**Sus scrofa XP_020923906.1 actin-related protein 2/3 complex subunit 4 isoform X2**

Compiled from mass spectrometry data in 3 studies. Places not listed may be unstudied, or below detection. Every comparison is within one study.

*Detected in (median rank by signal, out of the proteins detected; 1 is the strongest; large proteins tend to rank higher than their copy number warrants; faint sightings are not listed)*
* muscle satellite cells	#350 of 2700 (1 study)
* skeletal muscle	#880 of 2100 (1 study)
* heart	#1100 of 1700 (1 study)